## TGGT1_254000 (Uncharacterized protein), Toxoplasma gondii

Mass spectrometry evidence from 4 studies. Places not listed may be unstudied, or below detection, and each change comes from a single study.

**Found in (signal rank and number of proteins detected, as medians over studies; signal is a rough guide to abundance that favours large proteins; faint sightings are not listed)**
• cultured cells — no. 1500 of 2600 (1 study)
• tachyzoites — no. 2400 of 4800 (2 studies, 2300 to 2400)

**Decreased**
• RNA-binding-deficient TgPRO mutant vs wild-type TgPRO, both at ambient 21% oxygen, in Toxoplasma gondii tachyzoites (RH dKU80 background) complemented with TgPRO, grown in human fibroblasts and isolated: 1.4x (n=3)